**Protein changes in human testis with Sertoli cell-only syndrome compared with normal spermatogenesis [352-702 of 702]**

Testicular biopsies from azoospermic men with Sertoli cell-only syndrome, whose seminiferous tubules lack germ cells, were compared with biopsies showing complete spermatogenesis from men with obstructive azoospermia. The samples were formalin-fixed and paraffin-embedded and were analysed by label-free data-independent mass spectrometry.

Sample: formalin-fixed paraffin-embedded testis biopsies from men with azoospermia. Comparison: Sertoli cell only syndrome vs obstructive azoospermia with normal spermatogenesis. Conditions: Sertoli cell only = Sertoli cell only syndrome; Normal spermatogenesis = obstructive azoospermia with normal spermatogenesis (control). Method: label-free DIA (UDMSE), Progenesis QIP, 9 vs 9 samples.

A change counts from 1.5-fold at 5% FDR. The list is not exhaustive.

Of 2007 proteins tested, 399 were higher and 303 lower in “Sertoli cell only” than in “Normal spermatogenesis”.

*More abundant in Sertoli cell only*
TSKS: 2.5x, 9/9 agree; FIP1L1: 2.5x, 8/9 agree; SCEL: 2.5x, 9/9 agree; GNAS: 2.5x, 9/9 agree; DDX17: 2.5x, 9/9 agree; SEPTIN6: 2.5x, 8/9 agree; ALDH3A1: 2.5x, 9/9 agree; CEP170: 2.5x, 9/9 agree; APEX1: 2.5x, 9/9 agree; TBC1D25: 2.5x, 9/9 agree; CAPN2: 2.5x, 9/9 agree; TMEM131L: 2.5x, 9/9 agree; KIT: 2.5x, 9/9 agree.
SPTY2D1: 2.5x, 9/9 agree; PLCB2: 2.4x, 9/9 agree; TUBB3: 2.4x, 9/9 agree; CT47A1: 2.4x, 9/9 agree; TIAM2: 2.4x, 9/9 agree; DNAJA2: 2.4x, 9/9 agree; PEAK1: 2.4x, 9/9 agree; COL1A1: 2.4x, 9/9 agree; TRPM6: 2.4x, 9/9 agree; CDK12/CDK6/CDK15: 2.4x, 9/9 agree; CDK14: 2.4x, 9/9 agree; CDS2: 2.4x, 9/9 agree; DPT: 2.3x, 9/9 agree.
PGAM4: 2.3x, 9/9 agree; MVP: 2.3x, 9/9 agree; DIABLO: 2.3x, 9/9 agree; NANS: 2.3x, 9/9 agree; TMPO: 2.3x, 9/9 agree; EMILIN1: 2.3x, 9/9 agree; POTEKP: 2.3x, 9/9 agree; C9: 2.3x, 9/9 agree; CROCC: 2.3x, 9/9 agree; LGMN: 2.3x, 9/9 agree; PABPN1: 2.3x, 9/9 agree; GBF1: 2.3x, 8/9 agree; DNAAF11: 2.3x, 8/9 agree.
GNAT1: 2.3x, 8/9 agree; RDX: 2.2x, 9/9 agree; KRT18: 2.2x, 9/9 agree; MAT2A: 2.2x, 9/9 agree; SNRNP40: 2.2x, 9/9 agree; CDK13: 2.2x, 8/9 agree; MAPK3: 2.2x, 8/9 agree; HSP90AB3P: 2.2x, 9/9 agree; DEFB123: 2.2x, 8/9 agree; CALU: 2.2x, 9/9 agree; PSMD7: 2.2x, 9/9 agree; TGFBI: 2.2x, 9/9 agree; SRSF7: 2.2x, 9/9 agree.
SSB: 2.2x, 9/9 agree; CYC1: 2.2x, 9/9 agree; CCDC88A: 2.2x, 9/9 agree; ME3: 2.2x, 9/9 agree; SDHA: 2.1x, 9/9 agree; ZC3H11A: 2.1x, 9/9 agree; FGF8: 2.1x, 9/9 agree; TKFC: 2.1x, 9/9 agree; CENPV: 2.1x, 9/9 agree; PCCA: 2.1x, 9/9 agree; DDX3X: 2.1x, 9/9 agree; MECP2: 2.1x, 9/9 agree; RAB5B: 2.1x, 8/9 agree.
HNRNPH3: 2.1x, 9/9 agree; F2: 2.1x, 9/9 agree; RBMXL3: 2.1x, 9/9 agree; EIF3G: 2.1x, 9/9 agree; SUGT1: 2.1x, 9/9 agree; PSMA5: 2.1x, 9/9 agree; EVI5L: 2.1x, 9/9 agree; MCAM: 2.1x, 9/9 agree; MTUS1: 2.1x, 9/9 agree; STOML2: 2.1x, 7/9 agree; RAC1/RAC3: 2x, 9/9 agree; KTN1: 2x, 9/9 agree; EN2: 2x, 9/9 agree.
RAD23B: 2x, 9/9 agree; CNBP: 2x, 9/9 agree; PDLIM7: 2x, 9/9 agree; DHX15: 2x, 9/9 agree; FATE1: 2x, 8/9 agree; RABGAP1: 2x, 8/9 agree; LONP1: 2x, 9/9 agree; FGFR4: 2x, 9/9 agree; UBAP2L: 2x, 8/9 agree; RAB6B/RAB30: 2x, 9/9 agree; KIF27: 2x, 8/8 agree; NLK: 2x, 9/9 agree; LASP1: 2x, 9/9 agree.
SH2B1: 2x, 8/9 agree; AOC3: 2x, 9/9 agree; MCM8: 2x, 9/9 agree; RASGEF1B: 2x, 9/9 agree; HNRNPUL1: 2x, 8/9 agree; CALD1: 2x, 9/9 agree; EPB41L2: 1.9x, 9/9 agree; CSNK2A1/CSNK2A3: 1.9x, 9/9 agree; PIK3C2A: 1.9x, 9/9 agree; GARS1: 1.9x, 9/9 agree; DCN: 1.9x, 9/9 agree; VWA3B: 1.9x, 9/9 agree; RPS28: 1.9x, 9/9 agree.
GNB4: 1.9x, 9/9 agree; CARD11: 1.9x, 9/9 agree; EPHX1: 1.9x, 9/9 agree; NONO: 1.9x, 9/9 agree; THRAP3: 1.9x, 9/9 agree; NDUFS1: 1.9x, 9/9 agree; EPN1: 1.9x, 9/9 agree; RBMXL2: 1.9x, 9/9 agree; CAPN1: 1.9x, 8/9 agree; TDRKH: 1.9x, 8/9 agree; RFLNA: 1.9x, 9/9 agree; ARPC1A: 1.9x, 8/9 agree; HARS2: 1.9x, 8/9 agree.
SRSF4: 1.9x, 9/9 agree; GAR1: 1.9x, 9/9 agree; MYH10: 1.9x, 9/9 agree; LGALS1: 1.9x, 9/9 agree; TJP1: 1.8x, 9/9 agree; PSMC6: 1.8x, 9/9 agree; SGSM1: 1.8x, 9/9 agree; SMC3: 1.8x, 9/9 agree; CORO7: 1.8x, 9/9 agree; ATP1A2: 1.8x, 9/9 agree; SRSF1: 1.8x, 9/9 agree; RPS12: 1.8x, 9/9 agree; APRT: 1.8x, 8/9 agree.
USP14: 1.8x, 9/9 agree; SRP14: 1.8x, 8/9 agree; CEP295NL: 1.8x, 9/9 agree; FAF2: 1.8x, 9/9 agree; HLA-B: 1.8x, 8/9 agree; CPSF1: 1.8x, 9/9 agree; CFC1/CFC1B: 1.8x, 9/9 agree; SNRPF: 1.8x, 9/9 agree; SATB2: 1.8x, 9/9 agree; MYH14: 1.8x, 9/9 agree; MIPOL1: 1.8x, 9/9 agree; HPX: 1.8x, 9/9 agree; THY1: 1.8x, 8/9 agree.
ACTN3: 1.8x, 9/9 agree; FBLN2: 1.8x, 9/9 agree; SERPINA5: 1.8x, 9/9 agree; APOH: 1.8x, 8/9 agree; POFUT1: 1.8x, 9/9 agree; ACE2: 1.8x, 9/9 agree; GAPDHS: 1.8x, 9/9 agree; AGPAT1: 1.8x, 8/9 agree; GGT5: 1.8x, 9/9 agree; COL4A2: 1.8x, 9/9 agree; EHD2: 1.7x, 9/9 agree; HSPA14: 1.7x, 9/9 agree; INSL3: 1.7x, 8/9 agree.
MYH16: 1.7x, 9/9 agree; EWSR1: 1.7x, 9/9 agree; KANK2: 1.7x, 9/9 agree; RTCB: 1.7x, 9/9 agree; VIM: 1.7x, 9/9 agree; ATP2A1: 1.7x, 9/9 agree; SRC: 1.7x, 9/9 agree; HNRNPAB: 1.7x, 9/9 agree; CCN5: 1.7x, 9/9 agree; CTSG: 1.7x, 9/9 agree; EIF3A: 1.7x, 9/9 agree; SLC44A2: 1.7x, 9/9 agree; PFKFB4: 1.7x, 9/9 agree.
HSP90AA5P: 1.7x, 9/9 agree; ACO1: 1.7x, 9/9 agree; GAA: 1.7x, 8/9 agree; HSP90AA2P: 1.7x, 9/9 agree; CAPZB: 1.7x, 9/9 agree; ROBO1: 1.7x, 7/9 agree; RAB14: 1.7x, 9/9 agree; OGN: 1.7x, 9/9 agree; RIDA: 1.7x, 9/9 agree; PAPSS2: 1.7x, 8/9 agree; ASPH: 1.7x, 9/9 agree; CLIP2: 1.6x, 9/9 agree; PSMB2: 1.6x, 8/9 agree.
CAPZA2: 1.6x, 9/9 agree; RAB5C: 1.6x, 9/9 agree; SLC25A3: 1.6x, 9/9 agree; CCT7: 1.6x, 9/9 agree; CYP17A1: 1.6x, 7/9 agree; MAP2: 1.6x, 9/9 agree; RACK1: 1.6x, 9/9 agree; AKR1C4: 1.6x, 8/9 agree; TUBA8: 1.6x, 9/9 agree; MYL6: 1.6x, 9/9 agree; TRA2B: 1.6x, 9/9 agree; COL4A1: 1.6x, 9/9 agree; DDX3Y: 1.6x, 9/9 agree.
PSAP: 1.6x, 8/9 agree; CCDC180: 1.6x, 9/9 agree; ACTN2: 1.6x, 9/9 agree; PSMB5: 1.6x, 9/9 agree; RAB13: 1.6x, 8/9 agree; ADD3: 1.6x, 9/9 agree; PRPH: 1.6x, 9/9 agree; CHIC2: 1.6x, 8/9 agree; ALDH2: 1.6x, 9/9 agree; A1BG: 1.6x, 9/9 agree; RAB21: 1.6x, 9/9 agree; LMNA: 1.5x, 9/9 agree; SSR4: 1.5x, 9/9 agree.
FMN2: 1.5x, 9/9 agree; PDLIM3: 1.5x, 9/9 agree; RPL27: 1.5x, 9/9 agree; BGN: 1.5x, 8/9 agree; GSR: 1.5x, 9/9 agree; LAMB2: 1.5x, 9/9 agree; DLAT: 1.5x, 9/9 agree; NIPSNAP2: 1.5x, 9/9 agree; TNS1: 1.5x, 9/9 agree; ATP2B4: 1.5x, 8/9 agree; TUBG2: 1.5x, 8/9 agree; FLT3: 1.5x, 7/9 agree; PSMB9: 1.5x, 8/9 agree.
NME9: 1.5x, 9/9 agree; PTBP1/PTBP3: 1.5x, 9/9 agree.

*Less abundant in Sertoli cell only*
PSPC1: 1.9x, 9/9 agree; PABPC1L: 1.9x, 9/9 agree; GSTA2: 1.9x, 9/9 agree; KIF18A: 1.8x, 9/9 agree; RAPGEF1: 1.8x, 9/9 agree; HDHD2: 1.8x, 9/9 agree; DDX39A: 1.8x, 9/9 agree; HSPA1L: 1.8x, 8/9 agree; RPS4Y1: 1.8x, 8/9 agree; GNAT2: 1.8x, 8/9 agree; STAT1: 1.8x, 9/9 agree; AARSD1: 1.8x, 9/9 agree; HSPA1A/HSPA1B: 1.8x, 9/9 agree; CADM1: 1.8x, 9/9 agree; CAPG: 1.8x, 9/9 agree; HSPA4: 1.8x, 9/9 agree; ETF1: 1.8x, 9/9 agree.
SERPINA1: 1.8x, 9/9 agree; RPL19: 1.8x, 9/9 agree; FXR2: 1.8x, 9/9 agree; DEFA3/DEFA1: 1.8x, 7/9 agree; CHAF1A: 1.8x, 8/9 agree; SRSF9: 1.8x, 9/9 agree; RPA3: 1.8x, 9/9 agree; APPL2: 1.8x, 9/9 agree; NAP1L1: 1.8x, 9/9 agree; EIF5A/EIF5AL1/EIF5A2: 1.8x, 9/9 agree; NLRP7: 1.8x, 9/9 agree; STMN1: 1.8x, 9/9 agree; TBX2: 1.8x, 9/9 agree; MFF: 1.8x, 9/9 agree; KATNAL2: 1.7x, 9/9 agree; TOMM34: 1.7x, 9/9 agree; CDK16: 1.7x, 8/9 agree.
SAE1: 1.7x, 9/9 agree; ABCE1: 1.7x, 9/9 agree; OTUB1: 1.7x, 9/9 agree; BCAM: 1.7x, 9/9 agree; SRSF5: 1.7x, 9/9 agree; LAMB4: 1.7x, 8/9 agree; IFT122: 1.7x, 9/9 agree; PSMD14: 1.7x, 9/9 agree; DNAJA1: 1.7x, 9/9 agree; SSRP1: 1.7x, 9/9 agree; PFN1: 1.7x, 9/9 agree; NUP93: 1.7x, 9/9 agree; PDXDC1/PDXDC2P: 1.7x, 9/9 agree; COPS2: 1.7x, 9/9 agree; SRSF2/SRSF8: 1.7x, 9/9 agree; STMN2: 1.7x, 7/9 agree; GLRX3: 1.7x, 9/9 agree.
CCT3/CDO1: 1.7x, 9/9 agree; IARS2: 1.7x, 9/9 agree; FABP5: 1.7x, 9/9 agree; SKIC8: 1.7x, 9/9 agree; MCM7: 1.7x, 9/9 agree; PYGL: 1.7x, 9/9 agree; ILF2: 1.7x, 9/9 agree; SERPINB9: 1.7x, 9/9 agree; FERMT3: 1.7x, 9/9 agree; RPL36: 1.7x, 9/9 agree; CRYZL1: 1.7x, 9/9 agree; XPO1: 1.7x, 9/9 agree; GART: 1.7x, 9/9 agree; GNA12: 1.6x, 8/9 agree; TXN: 1.6x, 9/9 agree; PTGES3: 1.6x, 9/9 agree; FGFR3: 1.6x, 8/9 agree.
TBCEL: 1.6x, 8/9 agree; RAD50: 1.6x, 9/9 agree; KPNA3: 1.6x, 9/9 agree; YWHAQ: 1.6x, 9/9 agree; STK31: 1.6x, 9/9 agree; GRPEL1: 1.6x, 8/9 agree; MAP9: 1.6x, 9/9 agree; CCDC158: 1.6x, 9/9 agree; RPL22: 1.6x, 9/9 agree; NDUFA6: 1.6x, 9/9 agree; SOD1: 1.6x, 9/9 agree; FTH1: 1.6x, 9/9 agree; UCHL1: 1.6x, 9/9 agree; YTHDC2: 1.6x, 9/9 agree; SRSF3: 1.6x, 9/9 agree; GPI: 1.6x, 9/9 agree; ATAD3A/ATAD3C: 1.6x, 9/9 agree.
NPC2: 1.6x, 9/9 agree; CCT6A: 1.6x, 9/9 agree; RNH1: 1.6x, 9/9 agree; MAPK15: 1.6x, 8/9 agree; ARFIP1: 1.6x, 9/9 agree; COPS4: 1.6x, 9/9 agree; RPS29: 1.6x, 9/9 agree; DPM1: 1.6x, 8/9 agree; MCM2: 1.6x, 9/9 agree; NRIP3: 1.6x, 9/9 agree; GC: 1.6x, 9/9 agree; HLA-E: 1.6x, 9/9 agree; HNRNPA2B1: 1.6x, 9/9 agree; XPNPEP3: 1.6x, 7/9 agree; HYOU1: 1.6x, 9/9 agree; RPA1: 1.6x, 9/9 agree; HIRA: 1.6x, 9/9 agree.
H4C1: 1.6x, 9/9 agree; PIWIL1: 1.6x, 9/9 agree; PSMC4: 1.6x, 9/9 agree; AK2: 1.6x, 9/9 agree; PSMA1: 1.6x, 9/9 agree; ADRM1: 1.5x, 9/9 agree; XRCC6: 1.5x, 9/9 agree; DRG1: 1.5x, 8/9 agree; ESRP2: 1.5x, 8/8 agree; RPL8: 1.5x, 9/9 agree; RPL9: 1.5x, 9/9 agree; NPM1: 1.5x, 8/9 agree; CBX3: 1.5x, 9/9 agree; DDAH2: 1.5x, 9/9 agree; BCL9L: 1.5x, 9/9 agree; SARS1: 1.5x, 9/9 agree; PA2G4: 1.5x, 8/9 agree.
RBM8A: 1.5x, 8/9 agree; HDGFL1: 1.5x, 9/9 agree; CCT8: 1.5x, 9/9 agree; IGKC: 1.5x, 9/9 agree; EIF2S1: 1.5x, 9/9 agree; RAB11A/RAB11B: 1.5x, 9/9 agree; MRTO4: 1.5x, 9/9 agree; HNRNPDL: 1.5x, 9/9 agree; KARS1: 1.5x, 9/9 agree.